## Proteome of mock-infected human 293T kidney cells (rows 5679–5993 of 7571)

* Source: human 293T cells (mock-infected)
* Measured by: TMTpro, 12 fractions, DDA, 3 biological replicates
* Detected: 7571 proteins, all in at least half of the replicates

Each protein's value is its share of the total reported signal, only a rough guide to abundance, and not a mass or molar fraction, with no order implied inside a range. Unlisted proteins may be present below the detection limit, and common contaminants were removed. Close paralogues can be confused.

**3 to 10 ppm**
* ABHD17A [Q96GS6]
* ABHD3 [Q8WU67]
* ABHD6 [Q9BV23]
* ACTBL2 [Q562R1]
* ACTR1B [P42025]
* AGTPBP1 [Q9UPW5]
* AHDC1 [Q5TGY3]
* ALDH1A2 [O94788]
* ALKBH2 [Q6NS38]
* ALKBH7 [Q9BT30]
* AMT [P48728]
* ANK2 [Q01484]
* ANKMY2 [Q8IV38]
* ANKRD26 [Q9UPS8]
* AP1G2 [O75843]
* APBB1 [O00213]
* ARHGAP10 [A1A4S6]
* ARHGAP19 [Q14CB8]
* ARL10 [Q8N8L6]
* ARL8A [Q96BM9]
* ARPP19 [P56211]
* ASMTL [O95671]
* ASXL2 [Q76L83]
* ATRIP [Q8WXE1]
* AVL9 [Q8NBF6]
* B4GALT7 [Q9UBV7]
* BAP1 [Q92560]
* BBX [Q8WY36]
* BCL9 [O00512]
* BECN1 [Q14457]
* BMP2K [Q9NSY1]
* BNIP3L [O60238]
* BORCS5 [Q969J3]
* BSDC1 [Q9NW68]
* C1GALT1C1 [Q96EU7]
* CADM4 [Q8NFZ8]
* CAMSAP1 [Q5T5Y3]
* CARMIL2 [Q6F5E8]
* CASKIN2 [Q8WXE0]
* CAV1 [Q03135]
* CCDC28A [Q8IWP9]
* CCDC88C [Q9P219]
* CCNY [Q8ND76]
* CD320 [Q9NPF0]
* CD44 [P16070]
* CDC25C [P30307]
* CDC42BPA [Q5VT25]
* CDCA7 [Q9BWT1]
* CDR2L [Q86X02]
* CDX1 [P47902]
* CEACAM1 [P13688]
* CENPM [Q9NSP4]
* CENPO [Q9BU64]
* CENPT [Q96BT3]
* CEP41 [Q9BYV8]
* CEP44 [Q9C0F1]
* CHCHD5 [Q9BSY4]
* CHD6 [Q8TD26]
* CIAO2A [Q9H5X1]
* CIB1 [Q99828]
* CKS2 [P33552]
* CLK1 [P49759]
* CLSTN1 [O94985]
* CMTM4 [Q8IZR5]
* CNOT8 [Q9UFF9]
* COL6A1 [P12109]
* COMMD1 [Q8N668]
* CRELD1 [Q96HD1]
* CROT [Q9UKG9]
* DCAF10 [Q5QP82]
* DDC [P20711]
* DLGAP4 [Q9Y2H0]
* DNAAF2 [Q9NVR5]
* DNAJC25 [Q9H1X3]
* DNMBP [Q6XZF7]
* DONSON [Q9NYP3]
* DYNLL2 [Q96FJ2]
* EBAG9 [O00559]
* EEF2K [O00418]
* ELF2 [Q15723]
* EML2 [O95834]
* ENPP4 [Q9Y6X5]
* EPB41L1 [Q9H4G0]
* ERCC1 [P07992]
* ERICH5 [Q6P6B1]
* ERO1B [Q86YB8]
* ESCO2 [Q56NI9]
* FAM241A [Q8N8J7]
* FAM83H [Q6ZRV2]
* FANCA [O15360]
* FBLN1 [P23142]
* FBXL6 [Q8N531]
* FKBPL [Q9UIM3]
* FMNL2 [Q96PY5]
* FNTB [P49356]
* FYN [P06241]
* GABPB1 [Q06547]
* GALNT10 [Q86SR1]
* GAS2 [O43903]
* GATA6 [Q92908]
* GEMIN8 [Q9NWZ8]
* GK2 [Q14410]
* GON4L [Q3T8J9]
* GORASP1 [Q9BQQ3]
* GPATCH2 [Q9NW75]
* GSTA4 [O15217]
* GSTM4 [Q03013]
* GYG2 [O15488]
* HDDC2 [Q7Z4H3]
* HELZ2 [Q9BYK8]
* HERC1 [Q15751]
* HERC5 [Q9UII4]
* HINT3 [Q9NQE9]
* HMG20B [Q9P0W2]
* HMGCS2 [P54868]
* HMGXB4 [Q9UGU5]
* IBTK [Q9P2D0]
* IFT56 [A0AVF1]
* IGSF3 [O75054]
* IGSF8 [Q969P0]
* ITM2C [Q9NQX7]
* JADE3 [Q92613]
* JAG1 [P78504]
* KCTD9 [Q7L273]
* KDM4B [O94953]
* KIAA1191 [Q96A73]
* KLHL12 [Q53G59]
* KLHL26 [Q53HC5]
* LAMA3 [Q16787]
* LCMT2 [O60294]
* LCP1 [P13796]
* LGALSL [Q3ZCW2]
* LIX1L [Q8IVB5]
* LMTK2 [Q8IWU2]
* LYSMD3 [Q7Z3D4]
* MANBAL [Q9NQG1]
* MAP3K4 [Q9Y6R4]
* MAPK12 [P53778]
* MAPK7 [Q13164]
* MASTL [Q96GX5]
* MBD4 [O95243]
* MBOAT2 [Q6ZWT7]
* MDP1 [Q86V88]
* MED13 [Q9UHV7]
* MED7 [O43513]
* METAP1D [Q6UB28]
* METTL18 [O95568]
* METTL9 [Q9H1A3]
* MFSD8 [Q8NHS3]
* MICALL2 [Q8IY33]
* MMS22L [Q6ZRQ5]
* MOCS2 [O96007]
* MOSPD1 [Q9UJG1]
* MPZL1 [O95297]
* MRM1 [Q6IN84]
* MRPL52 [Q86TS9]
* MSRA [Q9UJ68]
* MSRB2 [Q9Y3D2]
* MTARC2 [Q969Z3]
* MTMR3 [Q13615]
* MTRES1 [Q9P0P8]
* MYBPC2 [Q14324]
* N4BP2 [Q86UW6]
* NAA30 [Q147X3]
* NAB2 [Q15742]
* NARF [Q9UHQ1]
* NDOR1 [Q9UHB4]
* NEDD4L [Q96PU5]
* NHEJ1 [Q9H9Q4]
* NHSL3 [Q9P206]
* NME7 [Q9Y5B8]
* NOMO1 [Q15155]
* NR2C2 [P49116]
* NRCAM [Q92823]
* OAS3 [Q9Y6K5]
* ORC6 [Q9Y5N6]
* OSBPL2 [Q9H1P3]
* OSTM1 [Q86WC4]
* PAN3 [Q58A45]
* PARP9 [Q8IXQ6]
* PARVB [Q9HBI1]
* PGAP4 [Q9BRR3]
* PHC1 [P78364]
* PHF1 [O43189]
* PIGG [Q5H8A4]
* PIGO [Q8TEQ8]
* PJA2 [O43164]
* PLA2G12A [Q9BZM1]
* PLEKHM2 [Q8IWE5]
* PLPP6 [Q8IY26]
* PLSCR1 [O15162]
* PNKD [Q8N490]
* PNMA2 [Q9UL42]
* POGLUT1 [Q8NBL1]
* POMGNT1 [Q8WZA1]
* POMT1 [Q9Y6A1]
* PPM1E [Q8WY54]
* PPP1R13B [Q96KQ4]
* PRDM15 [P57071]
* PRKAA2 [P54646]
* PRR14L [Q5THK1]
* PRR36 [Q9H6K5]
* PRSS3 [P35030]
* PSRC1 [Q6PGN9]
* PTPN3 [P26045]
* PTS [Q03393]
* PUS3 [Q9BZE2]
* R3HDM1 [Q15032]
* RAB27A [P51159]
* RAPGEF2 [Q9Y4G8]
* RASSF1 [Q9NS23]
* RASSF8 [Q8NHQ8]
* RBL1 [P28749]
* RBM23 [Q86U06]
* RBPMS [Q93062]
* RBPMS2 [Q6ZRY4]
* RCE1 [Q9Y256]
* RFX5 [P48382]
* RGPD8 [O14715]
* RHBDD2 [Q6NTF9]
* RIMOC1 [A6NDU8]
* RNF126 [Q9BV68]
* RNF149 [Q8NC42]
* RPS6KB2 [Q9UBS0]
* RSPRY1 [Q96DX4]
* RSRC1 [Q96IZ7]
* RTKN [Q9BST9]
* SAYSD1 [Q9NPB0]
* SCRN3 [Q0VDG4]
* SENP6 [Q9GZR1]
* SEPTIN3 [Q9UH03]
* SEZ6L2 [Q6UXD5]
* SGSH [P51688]
* SH3KBP1 [Q96B97]
* SH3TC1 [Q8TE82]
* SHROOM3 [Q8TF72]
* SIPA1 [Q96FS4]
* SIRT3 [Q9NTG7]
* SKA1 [Q96BD8]
* SLC11A2 [P49281]
* SLC12A6 [Q9UHW9]
* SLC1A4 [P43007]
* SLC25A25 [Q6KCM7]
* SLC29A3 [Q9BZD2]
* SLC35E1 [Q96K37]
* SLC38A4 [Q969I6]
* SMG6 [Q86US8]
* SMUG1 [Q53HV7]
* SMURF2 [Q9HAU4]
* SPOP [O43791]
* SRSF12 [Q8WXF0]
* STARD9 [Q9P2P6]
* SUFU [Q9UMX1]
* SUMO3 [P55854]
* SUPT3H [O75486]
* SVIL [O95425]
* SYNE3 [Q6ZMZ3]
* SYNGR1 [O43759]
* TAB3 [Q8N5C8]
* TADA2B [Q86TJ2]
* TAF5L [O75529]
* TARS3 [A2RTX5]
* TAX1BP1 [Q86VP1]
* TBC1D17 [Q9HA65]
* TERF1 [P54274]
* TFR2 [Q9UP52]
* TLE4 [Q04727]
* TM7SF2 [O76062]
* TMEM126B [Q8IUX1]
* TMEM63B [Q5T3F8]
* TMUB2 [Q71RG4]
* TOMM40L [Q969M1]
* TPD52L1 [Q16890]
* TRAF4 [Q9BUZ4]
* TRAF7 [Q6Q0C0]
* TRAPPC2B [P0DI82]
* TRIM41 [Q8WV44]
* TRIM56 [Q9BRZ2]
* TRIT1 [Q9H3H1]
* TSPAN14 [Q8NG11]
* TTC17 [Q96AE7]
* TTC31 [Q49AM3]
* TTC33 [Q6PID6]
* TTF1 [Q15361]
* TXNDC11 [Q6PKC3]
* UBL7 [Q96S82]
* UBR3 [Q6ZT12]
* UEVLD [Q8IX04]
* UGGT2 [Q9NYU1]
* UGT8 [Q16880]
* ULBP3 [Q9BZM4]
* USF2 [Q15853]
* USP54 [Q70EL1]
* UTY [O14607]
* VASN [Q6EMK4]
* VPS26C [O14972]
* WASF3 [Q9UPY6]
* WASHC2C [Q9Y4E1]
* WDR13 [Q9H1Z4]
* WDR45B [Q5MNZ6]
* WDR47 [O94967]
* WDR62 [O43379]
* WNK2 [Q9Y3S1]
* WWP2 [O00308]
* XPR1 [Q9UBH6]
* ZBTB2 [Q8N680]
* ZBTB33 [Q86T24]
* ZBTB34 [Q8NCN2]
* ZBTB48 [P10074]
* ZFAND2B [Q8WV99]
* ZFHX3 [Q15911]
* ZMIZ1 [Q9ULJ6]
* ZMYM1 [Q5SVZ6]
* ZNF445 [P59923]
* ZYG11B [Q9C0D3]